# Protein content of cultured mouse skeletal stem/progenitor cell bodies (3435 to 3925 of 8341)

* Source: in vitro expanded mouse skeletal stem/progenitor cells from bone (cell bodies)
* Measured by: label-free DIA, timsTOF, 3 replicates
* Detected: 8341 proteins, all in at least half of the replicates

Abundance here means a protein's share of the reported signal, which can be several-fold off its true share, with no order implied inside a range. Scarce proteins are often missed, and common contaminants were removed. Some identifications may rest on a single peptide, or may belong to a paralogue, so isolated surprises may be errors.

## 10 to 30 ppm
* Aagab (Alpha- and gamma-adaptin-binding protein p34)
* Abcb7 (Iron-sulfur clusters transporter ABCB7, mitochondrial)
* Abcc5 (ATP-binding cassette sub-family C member 5)
* Abhd4 ((Lyso)-N-acylphosphatidylethanolamine lipase)
* Abitram (Protein Abitram)
* Abraxas1 (BRCA1-A complex subunit Abraxas 1)
* Acot11 (Acyl-coenzyme A thioesterase 11)
* Acy3 (N-acyl-aromatic-L-amino acid amidohydrolase (carboxylate-forming))
* Adissp (Adipose-secreted signaling protein)
* Adprs (ADP-ribosylhydrolase ARH3)
* Ago2 (Protein argonaute-2)
* Ahsa2 (Activator of 90 kDa heat shock protein ATPase homolog 2)
* Akt1s1 (Proline-rich AKT1 substrate 1)
* Alg1 (Chitobiosyldiphosphodolichol beta-mannosyltransferase)
* Alg12 (Dol-P-Man:Man(7)GlcNAc(2)-PP-Dol alpha-1,6-mannosyltransferase)
* Alg8 (Dolichyl pyrophosphate Glc1Man9GlcNAc2 alpha-1,3-glucosyltransferase)
* Anapc1 (Anaphase-promoting complex subunit 1)
* Anapc13 (Anaphase-promoting complex subunit 13)
* Anapc2 (Anaphase-promoting complex subunit 2)
* Anp32e (Acidic leucine-rich nuclear phosphoprotein 32 family member E)
* Antxr1 (Anthrax toxin receptor 1)
* Apip (Methylthioribulose-1-phosphate dehydratase)
* Apoo (MICOS complex subunit Mic26)
* App (Amyloid-beta precursor protein)
* Aqr (RNA helicase aquarius)
* Araf (Serine/threonine-protein kinase A-Raf)
* Arfgap2 (ADP-ribosylation factor GTPase-activating protein 2)
* Arfgap3 (ADP-ribosylation factor GTPase-activating protein 3)
* Arfrp1 (ADP-ribosylation factor-related protein 1)
* Arln (Sarcoplasmic/endoplasmic reticulum calcium ATPase regulator ARLN)
* Ascc1 (Activating signal cointegrator 1 complex subunit 1)
* Atg2b (Autophagy-related protein 2 homolog B)
* Atp13a2 (Polyamine-transporting ATPase 13A2)
* Atp13a3 (Polyamine-transporting ATPase 13A3)
* Atxn2 (Ataxin-2)
* Azi2 (5-azacytidine-induced protein 2)
* Baz1a (Bromodomain adjacent to zinc finger domain protein 1A)
* Baz1b (Tyrosine-protein kinase BAZ1B)
* Bcas2 (Pre-mRNA-splicing factor SPF27)
* Bcl10 (B-cell lymphoma/leukemia 10)
* Becn1 (Beclin-1)
* Bloc1s5 (Biogenesis of lysosome-related organelles complex 1 subunit 5)
* Bola1 (BolA-like protein 1)
* Brcc3 (Lys-63-specific deubiquitinase BRCC36)
* Btf3 (Transcription factor BTF3)
* Bub1b (Mitotic checkpoint serine/threonine-protein kinase BUB1 beta)
* C3ar1 (C3a anaphylatoxin chemotactic receptor)
* Calcrl (Calcitonin gene-related peptide type 1 receptor)
* Calhm2 (Calcium homeostasis modulator protein 2)
* Camk2g (Calcium/calmodulin-dependent protein kinase type II subunit gamma)
* Casp9 (Caspase-9)
* Ccar1 (Cell division cycle and apoptosis regulator protein 1)
* Ccdc127 (Coiled-coil domain-containing protein 127)
* Ccs (Copper chaperone for superoxide dismutase)
* Cd200r1 (Cell surface glycoprotein CD200 receptor 1)
* Cd2bp2 (CD2 antigen cytoplasmic tail-binding protein 2)
* Cd40 (Tumor necrosis factor receptor superfamily member 5)
* Cd74 (H-2 class II histocompatibility antigen gamma chain)
* Cdc16 (Cell division cycle protein 16 homolog)
* Cdc23 (Cell division cycle protein 23 homolog)
* Cdc42bpa (Serine/threonine-protein kinase MRCK alpha)
* Cdc42ep2 (Cdc42 effector protein 2)
* Cdc73 (Parafibromin)
* Cdk4 (Cyclin-dependent kinase 4)
* Cdkn2aip (CDKN2A-interacting protein)
* Cebpb (CCAAT/enhancer-binding protein beta)
* Celf2 (CUGBP Elav-like family member 2)
* Cemip (Cell migration-inducing and hyaluronan-binding protein)
* Cep290 (Centrosomal protein of 290 kDa)
* Cfdp1 (Craniofacial development protein 1)
* Chd1 (Chromodomain-helicase-DNA-binding protein 1)
* Chmp2b (Charged multivesicular body protein 2b)
* Cnot10 (CCR4-NOT transcription complex subunit 10)
* Cnot8 (CCR4-NOT transcription complex subunit 8)
* Cnp (2',3'-cyclic-nucleotide 3'-phosphodiesterase)
* Cnrip1 (CB1 cannabinoid receptor-interacting protein 1)
* Cog5 (Conserved oligomeric Golgi complex subunit 5)
* Cog7 (Conserved oligomeric Golgi complex subunit 7)
* Cog8 (Conserved oligomeric Golgi complex subunit 8)
* Col4a1 (Collagen alpha-1(IV) chain)
* Col8a1 (Collagen alpha-1(VIII) chain)
* Copz2 (Coatomer subunit zeta-2)
* Coro2a (Coronin-2A)
* Cpox (Oxygen-dependent coproporphyrinogen-III oxidase, mitochondrial)
* Cstf3 (Cleavage stimulation factor subunit 3)
* Ctdnep1 (CTD nuclear envelope phosphatase 1)
* Cth (Cystathionine gamma-lyase)
* Ctsg (Cathepsin G)
* Ctu1 (Cytoplasmic tRNA 2-thiolation protein 1)
* Ctu2 (Cytoplasmic tRNA 2-thiolation protein 2)
* Cul2 (Cullin-2)
* Cwf19l1 (CWF19-like protein 1)
* Dcaf6 (DDB1- and CUL4-associated factor 6)
* Dctn3 (Dynactin subunit 3)
* Decr2 (Peroxisomal 2,4-dienoyl-CoA reductase [(3E)-enoyl-CoA-producing])
* Dhx29 (ATP-dependent RNA helicase DHX29)
* Dip2a (Disco-interacting protein 2 homolog A)
* Dmac1 (Distal membrane-arm assembly complex protein 1)
* Dnajc1 (DnaJ homolog subfamily C member 1)
* Dock10 (Dedicator of cytokinesis protein 10)
* Dolpp1 (Dolichyldiphosphatase 1)
* Drg1 (Developmentally-regulated GTP-binding protein 1)
* Dsp (Desmoplakin)
* Ebna1bp2 (Probable rRNA-processing protein EBP2)
* Ece1 (Endothelin-converting enzyme 1)
* Edc3 (Enhancer of mRNA-decapping protein 3)
* Efr3a (Protein EFR3 homolog A)
* Eif4e3 (Eukaryotic translation initiation factor 4E type 3)
* Eipr1 (EARP and GARP complex-interacting protein 1)
* Elane (Neutrophil elastase)
* Eml6 (Echinoderm microtubule-associated protein-like 6)
* Engase (Cytosolic endo-beta-N-acetylglucosaminidase)
* Entpd5 (Ectonucleoside triphosphate diphosphohydrolase 5)
* Epn2 (Epsin-2)
* Erc2 (ERC protein 2)
* Ergic3 (Endoplasmic reticulum-Golgi intermediate compartment protein 3)
* Evl (Ena/VASP-like protein)
* Exoc1 (Exocyst complex component 1)
* Exosc5 (Exosome complex component RRP46)
* F10 (Coagulation factor X)
* F13b (Coagulation factor XIII B chain)
* Fadd (FAS-associated death domain protein)
* Fahd2a (Oxaloacetate tautomerase Fahd2a, mitochondrial)
* Faim (Fas apoptotic inhibitory molecule 1)
* Fbxl20 (F-box/LRR-repeat protein 20)
* Fbxo22 (F-box only protein 22)
* Fbxo30 (F-box only protein 30)
* Ferry3 (FERRY endosomal RAB5 effector complex subunit 3)
* Fgr (Tyrosine-protein kinase Fgr)
* Fkbp3 (Peptidyl-prolyl cis-trans isomerase FKBP3)
* Flad1 (FAD synthase)
* Frg1 (Protein FRG1)
* Ftl1 (Ferritin light chain 1)
* Fto (Alpha-ketoglutarate-dependent dioxygenase FTO)
* Fuca2 (Plasma alpha-L-fucosidase)
* Fxr2 (RNA-binding protein FXR2)
* Fyttd1 (UAP56-interacting factor)
* Gatad2a (Transcriptional repressor p66 alpha)
* Gatm (Glycine amidinotransferase, mitochondrial)
* Gcat (2-amino-3-ketobutyrate coenzyme A ligase, mitochondrial)
* Gch1 (GTP cyclohydrolase 1)
* Gclc (Glutamate--cysteine ligase catalytic subunit)
* Gdf1 (Embryonic growth/differentiation factor 1)
* Git1 (ARF GTPase-activating protein GIT1)
* Glce (D-glucuronyl C5-epimerase)
* Gm12250 (Interferon-gamma-inducible GTPase 10)
* Gnao1 (Guanine nucleotide-binding protein G(o) subunit alpha)
* Golga2 (Golgin subfamily A member 2)
* Gorasp1 (Golgi reassembly-stacking protein 1)
* Gosr1 (Golgi SNAP receptor complex member 1)
* Gpkow (G-patch domain and KOW motifs-containing protein)
* Grsf1 (G-rich sequence factor 1)
* Gsk3a (Glycogen synthase kinase-3 alpha)
* Gstz1 (Maleylacetoacetate isomerase)
* Gtf2i (General transcription factor II-I)
* Heatr5a (HEAT repeat-containing protein 5A)
* Hebp1 (Heme-binding protein 1)
* Helz2 (3'-5' exoribonuclease HELZ2)
* Herc2 (E3 ubiquitin-protein ligase HERC2)
* Hmgb3 (High mobility group protein B3)
* Hs1bp3 (HCLS1-binding protein 3)
* Hs2st1 (Heparan sulfate 2-O-sulfotransferase 1)
* Hsd11b1 (11-beta-hydroxysteroid dehydrogenase 1)
* Hsd17b7 (3-keto-steroid reductase/17-beta-hydroxysteroid dehydrogenase 7)
* Hsdl2 (Hydroxysteroid dehydrogenase-like protein 2)
* Hspa13 (Heat shock 70 kDa protein 13)
* Ibtk (Inhibitor of Bruton tyrosine kinase)
* Ifngr1 (Interferon gamma receptor 1)
* Igsf6 (Immunoglobulin superfamily member 6)
* Inpp5f (Phosphatidylinositide phosphatase SAC2)
* Ints10 (Integrator complex subunit 10)
* Ints3 (Integrator complex subunit 3)
* Itch (E3 ubiquitin-protein ligase Itchy)
* Itga4 (Integrin alpha-4)
* Iws1 (Protein IWS1 homolog)
* Jak2 (Tyrosine-protein kinase JAK2)
* Junb (Transcription factor JunB)
* Kalrn (Kalirin)
* Kbtbd11 (Kelch repeat and BTB domain-containing protein 11)
* Kct2 (Keratinocyte-associated transmembrane protein 2)
* Kdelr3 (ER lumen protein-retaining receptor 3)
* Kdm1a (Lysine-specific histone demethylase 1A)
* Kdm3b (Lysine-specific demethylase 3B)
* Kdsr (3-ketodihydrosphingosine reductase)
* Kgd4 (Alpha-ketoglutarate dehydrogenase component 4)
* Khdrbs3 (KH domain-containing, RNA-binding, signal transduction-associated protein 3)
* Kiaa1671 (Uncharacterized protein KIAA1671)
* Kif1b (Kinesin-like protein KIF1B)
* Kif1c (Kinesin-like protein KIF1C)
* Klhdc4 (Kelch domain-containing protein 4)
* Klhl13 (Kelch-like protein 13)
* Kpna6 (Importin subunit alpha-7)
* Krr1 (KRR1 small subunit processome component homolog)
* L3hypdh (Trans-L-3-hydroxyproline dehydratase)
* Lamb2 (Laminin subunit beta-2)
* Lclat1 (Lysocardiolipin acyltransferase 1)
* Ldb3 (LIM domain-binding protein 3)
* Ldlr (Low-density lipoprotein receptor)
* Ldlrap1 (Low density lipoprotein receptor adapter protein 1)
* Lemd2 (LEM domain-containing protein 2)
* Lig1 (DNA ligase 1)
* Llgl1 (Lethal(2) giant larvae protein homolog 1)
* Lmbrd1 (Lysosomal cobalamin transport escort protein LMBD1)
* Lrch3 (DISP complex protein LRCH3)
* Lrrc8a (Volume-regulated anion channel subunit LRRC8A)
* Lrrfip2 (Leucine-rich repeat flightless-interacting protein 2)
* Luzp1 (Leucine zipper protein 1)
* Maco1 (Macoilin)
* Mad1l1 (Mitotic spindle assembly checkpoint protein MAD1)
* Maged1 (Melanoma-associated antigen D1)
* Malt1 (Mucosa-associated lymphoid tissue lymphoma translocation protein 1 homolog)
* Man1a2 (Mannosyl-oligosaccharide 1,2-alpha-mannosidase IB)
* Man2c1 (Alpha-mannosidase 2C1)
* Map2k4 (Dual specificity mitogen-activated protein kinase kinase 4)
* Map4k5 (Mitogen-activated protein kinase kinase kinase kinase 5)
* Mapk10 (Mitogen-activated protein kinase 10)
* Mbd2 (Methyl-CpG-binding domain protein 2)
* Mccc2 (Methylcrotonoyl-CoA carboxylase beta chain, mitochondrial)
* Mcu (Calcium uniporter protein, mitochondrial)
* Mdp1 (Magnesium-dependent phosphatase 1)
* Med25 (Mediator of RNA polymerase II transcription subunit 25)
* Mfsd1 (Lysosomal dipeptide transporter MFSD1)
* Mfsd11 (UNC93-like protein MFSD11)
* Mfsd5 (Molybdate-anion transporter)
* Mlst8 (Target of rapamycin complex subunit LST8)
* Mme (Neprilysin)
* Mndal (Myeloid cell nuclear differentiation antigen-like protein)
* Mrpl19 (Large ribosomal subunit protein bL19m)
* Mrpl23 (Large ribosomal subunit protein uL23m)
* Mrpl38 (Large ribosomal subunit protein mL38)
* Mrpl44 (Large ribosomal subunit protein mL44)
* Mrps10 (Small ribosomal subunit protein uS10m)
* Mrps18a (Large ribosomal subunit protein mL66)
* Mrps28 (Small ribosomal subunit protein bS1m)
* Mrps30 (Large ribosomal subunit protein mL65)
* Mrps34 (Small ribosomal subunit protein mS34)
* Mrps9 (Small ribosomal subunit protein uS9m)
* Mrrf (Ribosome-recycling factor, mitochondrial)
* Mrtfb (Myocardin-related transcription factor B)
* Mtmr2 (Phosphatidylinositol-3,5-bisphosphate 3-phosphatase MTMR2)
* Mtnd5 (NADH-ubiquinone oxidoreductase chain 5)
* Mtpap (Poly(A) RNA polymerase, mitochondrial)
* Mvb12a (Multivesicular body subunit 12A)
* Myef2 (Myelin expression factor 2)
* Myo16 (Unconventional myosin-XVI)
* Myo6 (Unconventional myosin-VI)
* Mzt1 (Mitotic-spindle organizing protein 1)
* Nbeal2 (Neurobeachin-like protein 2)
* Ncapd2 (Condensin complex subunit 1)
* Nck1 (SH2/SH3 adapter protein Nck1)
* Ndc1 (Nucleoporin NDC1)
* Ndufa11 (NADH dehydrogenase [ubiquinone] 1 alpha subcomplex subunit 11)
* Ndufaf3 (NADH dehydrogenase [ubiquinone] 1 alpha subcomplex assembly factor 3)
* Ndufb4 (NADH dehydrogenase [ubiquinone] 1 beta subcomplex subunit 4)
* Nelfb (Negative elongation factor B)
* Nemf (Ribosome quality control complex subunit NEMF)
* Nf1 (Neurofibromin)
* Ngly1 (Peptide-N(4)-(N-acetyl-beta-glucosaminyl)asparagine amidase)
* Nit1 (Deaminated glutathione amidase)
* Nkiras2 (NF-kappa-B inhibitor-interacting Ras-like protein 2)
* Noc3l (Nucleolar complex protein 3 homolog)
* Nop14 (Nucleolar protein 14)
* Nop16 (Nucleolar protein 16)
* Npm3 (Nucleoplasmin-3)
* Nt5dc3 (5'-nucleotidase domain-containing protein 3)
* Ntan1 (Protein N-terminal asparagine amidohydrolase)
* Nubp1 (Cytosolic Fe-S cluster assembly factor NUBP1)
* Nudt21 (Cleavage and polyadenylation specificity factor subunit 5)
* Numbl (Numb-like protein)
* Nup188 (Nucleoporin NUP188)
* Nup214 (Nuclear pore complex protein Nup214)
* Nup35 (Nucleoporin NUP35)
* Nup85 (Nuclear pore complex protein Nup85)
* Nup88 (Nuclear pore complex protein Nup88)
* Osbpl3 (Oxysterol-binding protein-related protein 3)
* Osbpl9 (Oxysterol-binding protein-related protein 9)
* Otud6b (Deubiquitinase OTUD6B)
* P10404 (MLV-related proviral Env polyprotein)
* P2rx7 (P2X purinoceptor 7)
* Pacc1 (Proton-activated chloride channel)
* Pafah2 (Platelet-activating factor acetylhydrolase 2, cytoplasmic)
* Pald1 (Paladin)
* Panx1 (Pannexin-1)
* Pcnp (PEST proteolytic signal-containing nuclear protein)
* Pcyox1l (Prenylcysteine oxidase 1-like)
* Pdcd11 (Protein RRP5 homolog)
* Pdcd6 (Programmed cell death protein 6)
* Pde12 (2',5'-phosphodiesterase 12)
* Pdk3 ([Pyruvate dehydrogenase (acetyl-transferring)] kinase isozyme 3, mitochondrial)
* Pdzrn3 (E3 ubiquitin-protein ligase PDZRN3)
* Pex19 (Peroxisomal biogenesis factor 19)
* Pex3 (Peroxisomal biogenesis factor 3)
* Pgap1 (GPI inositol-deacylase)
* Pgs1 (CDP-diacylglycerol--glycerol-3-phosphate 3-phosphatidyltransferase, mitochondrial)
* Phka2 (Phosphorylase b kinase regulatory subunit alpha, liver isoform)
* Pigq (Phosphatidylinositol N-acetylglucosaminyltransferase subunit Q)
* Pik3cg (Phosphatidylinositol 4,5-bisphosphate 3-kinase catalytic subunit gamma isoform)
* Pilra (Paired immunoglobulin-like type 2 receptor alpha)
* Pin1 (Peptidyl-prolyl cis-trans isomerase NIMA-interacting 1)
* Pip5k1c (Phosphatidylinositol 4-phosphate 5-kinase type-1 gamma)
* Pisd (Phosphatidylserine decarboxylase proenzyme, mitochondrial)
* Pkp2 (Plakophilin-2)
* Plcd1 (1-phosphatidylinositol 4,5-bisphosphate phosphodiesterase delta-1)
* Plpp1 (Phospholipid phosphatase 1)
* Plxnd1 (Plexin-D1)
* Pnpla6 (Patatin-like phospholipase domain-containing protein 6)
* Pold1 (DNA polymerase delta catalytic subunit)
* Pole (DNA polymerase epsilon catalytic subunit A)
* Polr2h (DNA-directed RNA polymerases I, II, and III subunit RPABC3)
* Polr2l (DNA-directed RNA polymerases I, II, and III subunit RPABC5)
* Polr3d (DNA-directed RNA polymerase III subunit RPC4)
* Ppfia2 (Liprin-alpha-2)
* Ppie (Peptidyl-prolyl cis-trans isomerase E)
* Ppil4 (Peptidyl-prolyl cis-trans isomerase-like 4)
* Ppp4r2 (Serine/threonine-protein phosphatase 4 regulatory subunit 2)
* Prcp (Lysosomal Pro-X carboxypeptidase)
* Prkra (Interferon-inducible double-stranded RNA-dependent protein kinase activator A)
* Prpf3 (U4/U6 small nuclear ribonucleoprotein Prp3)
* Prpf31 (U4/U6 small nuclear ribonucleoprotein Prp31)
* Prpf38b (Pre-mRNA-splicing factor 38B)
* Prpf6 (Pre-mRNA-processing factor 6)
* Prrc2a (Protein PRRC2A)
* Prxl2a (Peroxiredoxin-like 2A)
* Psd4 (PH and SEC7 domain-containing protein 4)
* Psen1 (Presenilin-1)
* Ptdss1 (Phosphatidylserine synthase 1)
* Ptpn7 (Tyrosine-protein phosphatase non-receptor type 7)
* Ptpre (Receptor-type tyrosine-protein phosphatase epsilon)
* Ptx3 (Pentraxin-related protein PTX3)
* Pwp1 (Periodic tryptophan protein 1 homolog)
* Pxk (PX domain-containing protein kinase-like protein)
* Q9CRC3 (UPF0235 protein C15orf40 homolog)
* Rab11fip1 (Rab11 family-interacting protein 1)
* Rab27b (Ras-related protein Rab-27B)
* Rab29 (Ras-related protein Rab-7L1)
* Rab3il1 (Guanine nucleotide exchange factor for Rab-3A)
* Rab6b (Ras-related protein Rab-6B)
* Rabep1 (Rab GTPase-binding effector protein 1)
* Rabgap1l (Rab GTPase-activating protein 1-like)
* Rabgef1 (Rab5 GDP/GTP exchange factor)
* Rad23a (UV excision repair protein RAD23 homolog A)
* Ranbp10 (Ran-binding protein 10)
* Rasa2 (Ras GTPase-activating protein 2)
* Rassf2 (Ras association domain-containing protein 2)
* Rbm34 (RNA-binding protein 34)
* Rbm42 (RNA-binding protein 42)
* Rbm5 (RNA-binding protein 5)
* Rbsn (Rabenosyn-5)
* Rcor1 (REST corepressor 1)
* Reep4 (Receptor expression-enhancing protein 4)
* Retreg3 (Reticulophagy regulator 3)
* Rfc3 (Replication factor C subunit 3)
* Rfc4 (Replication factor C subunit 4)
* Rftn1 (Raftlin)
* Rgl1 (Ral guanine nucleotide dissociation stimulator-like 1)
* Rhbdd1 (Rhomboid-related protein 4)
* Rhoc (Rho-related GTP-binding protein RhoC)
* Rnaseh2b (Ribonuclease H2 subunit B)
* Rnf14 (E3 ubiquitin-protein ligase RNF14)
* Romo1 (Reactive oxygen species modulator 1)
* Rpa2 (Replication protein A 32 kDa subunit)
* Rplp1 (Large ribosomal subunit protein P1)
* Rras (Ras-related protein R-Ras)
* Rrp7a (Ribosomal RNA-processing protein 7 homolog A)
* RtcA (RNA 3'-terminal phosphate cyclase)
* Rufy2 (RUN and FYVE domain-containing protein 2)
* Saal1 (Protein SAAL1)
* Sap30bp (SAP30-binding protein)
* Saraf (Store-operated calcium entry-associated regulatory factor)
* Scfd2 (Sec1 family domain-containing protein 2)
* Sco2 (Protein SCO2 homolog, mitochondrial)
* Scoc (Short coiled-coil protein)
* Sec14l1 (SEC14-like protein 1)
* Sema4d (Semaphorin-4D)
* Senp3 (Sentrin-specific protease 3)
* Sf3b4 (Splicing factor 3B subunit 4)
* Sfxn5 (Sideroflexin-5)
* Sgpp1 (Sphingosine-1-phosphate phosphatase 1)
* Sh3bp4 (SH3 domain-binding protein 4)
* Sh3pxd2a (SH3 and PX domain-containing protein 2A)
* Sirt5 (NAD-dependent protein deacylase sirtuin-5, mitochondrial)
* Slc12a2 (Solute carrier family 12 member 2)
* Slc13a3 (Na(+)/dicarboxylate cotransporter 3)
* Slc16a10 (Monocarboxylate transporter 10)
* Slc25a16 (Solute carrier family 25 member 16)
* Slc25a46 (Mitochondrial outer membrane protein SLC25A46)
* Slc35a3 (UDP-N-acetylglucosamine transporter)
* Slc39a4 (Zinc transporter ZIP4)
* Slc7a6 (Y+L amino acid transporter 2)
* Slc7a8 (Large neutral amino acids transporter small subunit 2)
* Slco2a1 (Solute carrier organic anion transporter family member 2A1)
* Slfn9 (Schlafen family member 9)
* Slirp (SRA stem-loop-interacting RNA-binding protein, mitochondrial)
* Slx9 (Ribosome biogenesis protein SLX9 homolog)
* Smap (Small acidic protein)
* Smc1a (Structural maintenance of chromosomes protein 1A)
* Smim12 (Small integral membrane protein 12)
* Smndc1 (Survival of motor neuron-related-splicing factor 30)
* Smyd5 (Protein-lysine N-trimethyltransferase SMYD5)
* Snrnp40 (U5 small nuclear ribonucleoprotein 40 kDa protein)
* Snrpe (Small nuclear ribonucleoprotein E)
* Snta1 (Alpha-1-syntrophin)
* Snx7 (Sorting nexin-7)
* Sod3 (Extracellular superoxide dismutase [Cu-Zn])
* Son (Protein SON)
* Srrm1 (Serine/arginine repetitive matrix protein 1)
* St3gal5 (Lactosylceramide alpha-2,3-sialyltransferase)
* Stag1 (Cohesin subunit SA-1)
* Stk11ip (Serine/threonine-protein kinase 11-interacting protein)
* Stx16 (Syntaxin-16)
* Stx6 (Syntaxin-6)
* Stxbp5 (Syntaxin-binding protein 5)
* Sugp1 (SURP and G-patch domain-containing protein 1)
* Sumo3 (Small ubiquitin-related modifier 3)
* Supv3l1 (ATP-dependent RNA helicase SUPV3L1, mitochondrial)
* Syf2 (Pre-mRNA-splicing factor SYF2)
* Synj1 (Synaptojanin-1)
* Taf9 (Transcription initiation factor TFIID subunit 9)
* Tbc1d10a (TBC1 domain family member 10A)
* Tbk1 (Serine/threonine-protein kinase TBK1)
* Tbl1x (F-box-like/WD repeat-containing protein TBL1X)
* Tbrg4 (FAST kinase domain-containing protein 4)
* Tcerg1 (Transcription elongation regulator 1)
* Thada (tRNA (32-2'-O)-methyltransferase regulator THADA)
* Thbd (Thrombomodulin)
* Thumpd1 (THUMP domain-containing protein 1)
* Thumpd3 (tRNA (guanine(6)-N(2))-methyltransferase THUMP3)
* Tigar (Fructose-2,6-bisphosphatase TIGAR)
* Timm17b (Mitochondrial import inner membrane translocase subunit Tim17-B)
* Timp2 (Metalloproteinase inhibitor 2)
* Tjap1 (Tight junction-associated protein 1)
* Tle3 (Transducin-like enhancer protein 3)
* Tlr8 (Toll-like receptor 8)
* Tm7sf3 (Transmembrane 7 superfamily member 3)
* Tmem101 (Transmembrane protein 101)
* Tmem131 (Transmembrane protein 131)
* Tmem192 (Transmembrane protein 192)
* Tmem205 (Transmembrane protein 205)
* Tnfrsf1b (Tumor necrosis factor receptor superfamily member 1B)
* Tomm6 (Mitochondrial import receptor subunit TOM6 homolog)
* Tor1a (Torsin-1A)
* Tor1aip2 (Torsin-1A-interacting protein 2)
* Tp53bp2 (Apoptosis-stimulating of p53 protein 2)
* Trappc4 (Trafficking protein particle complex subunit 4)
* Trip13 (Pachytene checkpoint protein 2 homolog)
* Trmt5 (tRNA (guanine(37)-N(1))-methyltransferase)
* Tsen15 (tRNA-splicing endonuclease subunit Sen15)
* Tsfm (Elongation factor Ts, mitochondrial)
* Tspan6 (Tetraspanin-6)
* Tspo (Translocator protein)
* Ttc27 (Tetratricopeptide repeat protein 27)
* Ttyh3 (Protein tweety homolog 3)
* Tulp3 (Tubby-related protein 3)
* U2af1l4 (Splicing factor U2AF 26 kDa subunit)
* Uap1 (UDP-N-acetylhexosamine pyrophosphorylase)
* Uba2 (SUMO-activating enzyme subunit 2)
* Uba5 (Ubiquitin-like modifier-activating enzyme 5)
* Ubap2 (Ubiquitin-associated protein 2)
* Ube2z (Ubiquitin-conjugating enzyme E2 Z)
* Ubqln2 (Ubiquilin-2)
* Ubtf (Nucleolar transcription factor 1)
* Uqcc3 (Ubiquinol-cytochrome-c reductase complex assembly factor 3)
* Usp24 (Ubiquitin carboxyl-terminal hydrolase 24)
* Uxt (Protein UXT)
* Vamp5 (Vesicle-associated membrane protein 5)
* Vav2 (Guanine nucleotide exchange factor VAV2)
* Vbp1 (Prefoldin subunit 3)
* Vkorc1l1 (Vitamin K epoxide reductase complex subunit 1-like protein 1)
* Vldlr (Very low-density lipoprotein receptor)
* Vps18 (Vacuolar protein sorting-associated protein 18 homolog)
* Vps26b (Vacuolar protein sorting-associated protein 26B)
* Vps37c (Vacuolar protein sorting-associated protein 37C)
* Vps53 (Vacuolar protein sorting-associated protein 53 homolog)
* Vti1a (Vesicle transport through interaction with t-SNAREs homolog 1A)
* Washc3 (WASH complex subunit 3)
* Wbp4 (WW domain-binding protein 4)
* Wdfy1 (WD repeat and FYVE domain-containing protein 1)
* Wdfy3 (WD repeat and FYVE domain-containing protein 3)
* Wdr11 (WD repeat-containing protein 11)
* Wdr18 (WD repeat-containing protein 18)
* Wdr3 (WD repeat-containing protein 3)
* Wdr41 (WD repeat-containing protein 41)
* Wdr6 (tRNA (34-2'-O)-methyltransferase regulator WDR6)
* Wdr81 (WD repeat-containing protein 81)
* Xpnpep3 (Xaa-Pro aminopeptidase 3)
* Xylt2 (Xylosyltransferase 2)
* Zdhhc20 (Palmitoyltransferase ZDHHC20)
* Znf22 (Zinc finger protein 22)
* Znf326 (DBIRD complex subunit ZNF326)
* Znf622 (Cytoplasmic 60S subunit biogenesis factor ZNF622)
* Zw10 (Centromere/kinetochore protein zw10 homolog)